== Oryza sativa Os06g0707200 (Os06g0707200 protein) ==

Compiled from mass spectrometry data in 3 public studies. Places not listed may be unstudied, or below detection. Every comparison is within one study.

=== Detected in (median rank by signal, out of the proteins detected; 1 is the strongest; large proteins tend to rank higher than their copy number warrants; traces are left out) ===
- shoot [no. 2600 of 4300 (1 study)]
- shoot (Oryza sativa with Rhizoctonia solani) [no. 3000 of 4300 (1 study)]
- leaf [no. 4400 of 7800 (1 study)]

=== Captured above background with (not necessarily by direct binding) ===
- pull-down from GPX1-overexpressing line vs wild type, in pull-downs from native extracts of 2-week-old rice seedlings: 8.7x (n=3)